**Bacillus subtilis yobK, Immunity protein YobK**

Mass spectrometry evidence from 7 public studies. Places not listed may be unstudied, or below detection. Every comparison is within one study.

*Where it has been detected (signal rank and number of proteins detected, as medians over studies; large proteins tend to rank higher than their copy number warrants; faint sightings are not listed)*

- spores and germinating cells: rank 860 of 1500 (1 study)
- pellicle biofilm: rank 1300 of 2500 (1 study)
- cultured cells: rank 1100 of 1700 (4 studies, 820 to 1400)

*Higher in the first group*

- 3% ethanol (60 min) vs untreated [Bacillus subtilis PY79 wild-type cells]: 1.5x (n=3)
- 3% ethanol (60 min) vs untreated, in rsbRA/rsbS stop-codon strain [Bacillus subtilis PY79 cells with stop codons in rsbRA and rsbS and deletion of other stressosome components]: 2.1x (n=3)
- 20 h vs 8 h of biofilm growth [pellicle biofilm of Bacillus subtilis NCIB 3610]: 2.3x (n=3)
- 32 h vs 8 h of biofilm growth [pellicle biofilm of Bacillus subtilis NCIB 3610]: 2.6x (n=3)